Glucose-6-phosphate isomerase (gpi.L), Xenopus laevis

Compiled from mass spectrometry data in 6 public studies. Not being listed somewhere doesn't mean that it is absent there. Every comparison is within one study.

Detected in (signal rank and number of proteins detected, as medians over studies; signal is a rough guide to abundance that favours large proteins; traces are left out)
* oocytes: #81 of 5100 (1 study)
* animal cap blastomeres: #31 of 740 (1 study)
* blastomeres: #50 of 100 (1 study)
* D11 blastomere: #120 of 430 (1 study)

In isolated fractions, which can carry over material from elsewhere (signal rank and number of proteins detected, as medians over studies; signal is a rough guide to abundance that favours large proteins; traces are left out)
* D11 blastomere, aspirated subcellular portion: #48 of 1200 (1 study)
* egg extract, chromatin: #120 of 500 (1 study)
* egg extract, sucrose gradient fraction: #300 of 2000 (1 study)